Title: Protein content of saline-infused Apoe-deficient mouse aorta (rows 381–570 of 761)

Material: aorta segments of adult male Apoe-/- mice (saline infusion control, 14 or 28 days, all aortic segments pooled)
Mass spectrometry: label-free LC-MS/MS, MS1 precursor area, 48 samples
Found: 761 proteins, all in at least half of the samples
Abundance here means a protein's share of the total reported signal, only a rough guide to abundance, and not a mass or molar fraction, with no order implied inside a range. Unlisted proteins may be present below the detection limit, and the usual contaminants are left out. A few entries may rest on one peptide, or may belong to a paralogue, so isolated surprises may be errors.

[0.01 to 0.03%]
Acaa1a (3-ketoacyl-CoA thiolase A, peroxisomal); Acads (Short-chain specific acyl-CoA dehydrogenase, mitochondrial); Acadsb (Short/branched chain specific acyl-CoA dehydrogenase, mitochondrial); Ace (Angiotensin-converting enzyme); Acly (ATP-citrate synthase); Adh5 (Alcohol dehydrogenase class-3); Ahcy (Adenosylhomocysteinase); Aifm1 (Apoptosis-inducing factor 1, mitochondrial); Ak2 (Adenylate kinase 2, mitochondrial); Ak3 (GTP:AMP phosphotransferase AK3, mitochondrial); Aldh4a1 (Delta-1-pyrroline-5-carboxylate dehydrogenase, mitochondrial); Anp32a (Acidic leucine-rich nuclear phosphoprotein 32 family member A); Anpep (Aminopeptidase N); Anxa4 (Annexin A4); Anxa7 (Annexin A7); Aqp1 (Aquaporin-1); Arf3 (ADP-ribosylation factor 3); Arhgdib (Rho GDP-dissociation inhibitor 2); Arpc1b (Actin-related protein 2/3 complex subunit 1B); Atic (Bifunctional purine biosynthesis protein ATIC); Atl3 (Atlastin-3); Atp1a1 (Sodium/potassium-transporting ATPase subunit alpha-1); Atp5f1c (ATP synthase F(1) complex subunit gamma, mitochondrial); Atp5pb (ATP synthase peripheral stalk subunit b, mitochondrial); Bcap31 (B-cell receptor-associated protein 31); Bcat2 (Branched-chain-amino-acid aminotransferase, mitochondrial); Cacna2d1 (Voltage-dependent calcium channel subunit alpha-2/delta-1); Calu (Calumenin); Cap2 (Adenylyl cyclase-associated protein 2); Cavin2 (Caveolae-associated protein 2).
Cct2 (T-complex protein 1 subunit beta); Cct8 (T-complex protein 1 subunit theta); Cd36 (Platelet glycoprotein 4); Cdc37 (Hsp90 co-chaperone Cdc37); Ces1d (Carboxylesterase 1D); Cfl2 (Cofilin-2); Chmp4b (Charged multivesicular body protein 4b); Cmpk1 (UMP-CMP kinase); Cndp2 (Cytosolic non-specific dipeptidase); Col15a1 (Collagen alpha-1(XV) chain); Coro1b (Coronin-1B); Cox5b (Cytochrome c oxidase subunit 5B, mitochondrial); Cpne1 (Copine-1); Cryab (Alpha-crystallin B chain); Ddx3x (ATP-dependent RNA helicase DDX3X); Dlat (Dihydrolipoyllysine-residue acetyltransferase component of pyruvate dehydrogenase complex, mitochondrial); Dpysl3 (Dihydropyrimidinase-related protein 3); Dync1h1 (Cytoplasmic dynein 1 heavy chain 1); Eef1g (Elongation factor 1-gamma); Efemp2 (EGF-containing fibulin-like extracellular matrix protein 2); Ehd1 (EH domain-containing protein 1); Eif4a1 (Eukaryotic initiation factor 4A-I); Eif4h (Eukaryotic translation initiation factor 4H); Eln (Elastin); Endod1 (Endonuclease domain-containing 1 protein); Esyt2 (Extended synaptotagmin-2); F2 (Prothrombin); F3 (Tissue factor); Fabp5 (Fatty acid-binding protein 5); Fetub (Fetuin-B).
Fus (RNA-binding protein FUS); Gda (Guanine deaminase); Glul (Glutamine synthetase); Gm10108; Gm10288; Gm16477 (Uncharacterized protein); Gnas (Guanine nucleotide-binding protein G(s) subunit alpha isoforms XLas); Hdgf (Hepatoma-derived growth factor); Hibadh (3-hydroxyisobutyrate dehydrogenase, mitochondrial); Hnrnpa3 (Heterogeneous nuclear ribonucleoprotein A3); Hnrnpab (Heterogeneous nuclear ribonucleoprotein A/B); Hnrnpc (Heterogeneous nuclear ribonucleoproteins C1/C2); Hnrnph1 (Heterogeneous nuclear ribonucleoprotein H); Hnrnpm (Heterogeneous nuclear ribonucleoprotein M); Hrg (Histidine-rich glycoprotein); Hsd17b10 (3-hydroxyacyl-CoA dehydrogenase type-2); Hspa2 (Heat shock-related 70 kDa protein 2); Hspa4 (Heat shock 70 kDa protein 4); Hspb6 (Heat shock protein beta-6); Hspb7 (Heat shock protein beta-7); Igkc (Immunoglobulin kappa constant); Impa1 (Inositol (Myo)-1(Or 4)-monophosphatase 1); Iqgap1 (Ras GTPase-activating-like protein IQGAP1); Itih1 (Inter-alpha-trypsin inhibitor heavy chain H1); Itih2 (Inter-alpha trypsin inhibitor, heavy chain 2); Ivd (Isovaleryl-CoA dehydrogenase, mitochondrial); Kctd12 (BTB/POZ domain-containing protein KCTD12); Kgd4 (Alpha-ketoglutarate dehydrogenase component 4); Khsrp (Far upstream element-binding protein 2); Lamb2 (Laminin subunit beta-2).
Lamc1 (Laminin subunit gamma-1); Ldhb (L-lactate dehydrogenase B chain); Lrp1 (Prolow-density lipoprotein receptor-related protein 1); Lta4h (Leukotriene A-4 hydrolase); Maob (Amine oxidase [flavin-containing] B); Mb (Myoglobin); Mif (Macrophage migration inhibitory factor); Mrvi1 (MRV integration site 1, isoform CRA_b); Mtap (S-methyl-5'-thioadenosine phosphorylase); Mtatp8 (ATP synthase F(0) complex subunit 8); Mtch2 (Mitochondrial carrier homolog 2); Myadm (Myeloid-associated differentiation marker); Myh9 (Myosin-9); Naca (Nascent polypeptide-associated complex subunit alpha, muscle-specific form); Nampt (Nicotinamide phosphoribosyltransferase); Nap1l4 (Nucleosome assembly protein 1-like 4); Ndrg1 (Protein NDRG1); Ndrg2 (Protein NDRG2); Ndufb4 (NADH dehydrogenase [ubiquinone] 1 beta subcomplex subunit 4); Ndufs3 (NADH dehydrogenase [ubiquinone] iron-sulfur protein 3, mitochondrial); Ndufv3 (NADH dehydrogenase [ubiquinone] flavoprotein 3, mitochondrial); Nedd4 (E3 ubiquitin-protein ligase NEDD4); Nptn (Neuroplastin); Nsfl1c (NSFL1 cofactor p47); Nt5c (5'(3')-deoxyribonucleotidase, cytosolic type); Oat (Ornithine aminotransferase, mitochondrial); Ostf1 (Osteoclast-stimulating factor 1); P01644 (Ig kappa chain V-V region HP R16.7); Pacsin2 (Protein kinase C and casein kinase substrate in neurons protein 2); Pafah1b1 (Platelet-activating factor acetylhydrolase IB subunit beta).
Pafah1b2 (Platelet-activating factor acetylhydrolase IB subunit alpha2); Pccb (Propionyl-CoA carboxylase beta chain, mitochondrial); Pdcd6ip (Programmed cell death 6-interacting protein); Pdha1 (Pyruvate dehydrogenase E1 component subunit alpha, somatic form, mitochondrial); Pdxk (Pyridoxal kinase); Pecam1 (Platelet endothelial cell adhesion molecule); Pgls (6-phosphogluconolactonase); Pgm1 (Phosphoglucomutase-1); Pgrmc1 (Membrane-associated progesterone receptor component 1); Plcd1 (1-phosphatidylinositol 4,5-bisphosphate phosphodiesterase delta-1); Plin1 (Perilipin-1); Pon3 (Serum paraoxonase/lactonase 3); Ppa1 (Inorganic pyrophosphatase); Ppib (Peptidyl-prolyl cis-trans isomerase B); Ppp1r14a (Protein phosphatase 1 regulatory subunit 14A); Psma2 (Proteasome subunit alpha type-2); Psma6 (Proteasome subunit alpha type-6); Psma7 (Proteasome subunit alpha type-7); Psmb1 (Proteasome subunit beta type-1); Psme1 (Proteasome activator complex subunit 1); Ptges3 (Prostaglandin E synthase 3); Pygb (Glycogen phosphorylase, brain form); Q8C3W1 (Uncharacterized protein C1orf198 homolog); Qdpr (Dihydropteridine reductase); Rab7a (Ras-related protein Rab-7a); Rap1a (Ras-related protein Rap-1A); Rap1b (Ras-related protein Rap-1b); Rbbp9 (Serine hydrolase RBBP9); Rcn2 (Reticulocalbin-2); Rcn3 (Reticulocalbin-3).
Rnase4 (Ribonuclease 4); Rnh1 (Ribonuclease inhibitor); Rpl10a (Ribosomal protein); Rpl18 (Large ribosomal subunit protein eL18); Rpn1 (Dolichyl-diphosphooligosaccharide--protein glycosyltransferase subunit 1); Rps12 (Small ribosomal subunit protein eS12); Rps28 (Small ribosomal subunit protein eS28); Rps3 (Small ribosomal subunit protein uS3); Rps3a2 (40S ribosomal protein S3a); Rps6 (Small ribosomal subunit protein eS6); Sdhb (Succinate dehydrogenase [ubiquinone] iron-sulfur subunit, mitochondrial); Selenbp1 (Methanethiol oxidase); Sept7 (Septin-7); Sept8 (Septin-8); Septin9 (Septin-9); Sfpq (Splicing factor, proline- and glutamine-rich); Sgce (Epsilon-sarcoglycan); Slc25a5 (ADP/ATP translocase 2); Snca (Alpha-synuclein); Sorbs1 (Sorbin and SH3 domain-containing protein 1); Spr (Sepiapterin reductase); Srsf7 (Serine/arginine-rich splicing factor 7); St13 (Hsc70-interacting protein); Susd5 (Sushi domain containing 5); Syncrip (Heterogeneous nuclear ribonucleoprotein Q); Synpo (Synaptopodin); Synpo2 (Synaptopodin-2); Tcp1 (T-complex protein 1 subunit alpha); Thbs1 (Thrombospondin 1); Tmed10 (Transmembrane emp24 domain-containing protein 10).
Tmem43 (Transmembrane protein 43); Tmpo (Lamina-associated polypeptide 2, isoforms beta/delta/epsilon/gamma); Tnxb (Protein Tnxb); Tubb6 (Tubulin beta-6 chain); Txndc5 (Thioredoxin domain-containing protein 5); Ube2n (Ubiquitin-conjugating enzyme E2 N); Usp5 (Ubiquitin carboxyl-terminal hydrolase 5); Utrn (Protein Utrn); Vasp (Vasodilator-stimulated phosphoprotein); Vtn (Vitronectin).